# Proteasome subunit alpha type (LOC100808731) in Glycine max [A0A0R4J2M8]

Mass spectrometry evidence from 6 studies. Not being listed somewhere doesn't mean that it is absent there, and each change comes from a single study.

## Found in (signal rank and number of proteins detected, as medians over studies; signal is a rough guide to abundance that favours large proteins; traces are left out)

root: #310 of 5500 (1 study)
seed: #380 of 3500 (1 study)
miso (microbial community with Glycine max): #300 of 1200 (1 study)
tempeh (microbial community with Glycine max): #530 of 1100 (1 study)
alternative protein food: #1200 of 4300 (1 study)
radicle: #1400 of 3100 (1 study)
leaf: #3600 of 7200 (1 study)